# MRFAP1 (Morf4 family associated protein 1), Chlorocebus sabaeus

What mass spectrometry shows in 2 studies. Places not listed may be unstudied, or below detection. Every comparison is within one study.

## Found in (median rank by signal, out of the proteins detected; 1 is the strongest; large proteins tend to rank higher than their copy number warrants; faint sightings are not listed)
Vero E6 cells (Chlorocebus sabaeus with Severe acute respiratory syndrome coronavirus 2)  rank 2000 of 4300 (1 study)
Vero E6 cells  rank 2600 of 4000 (1 study)
COS-7 cells  rank 4500 of 7900 (1 study)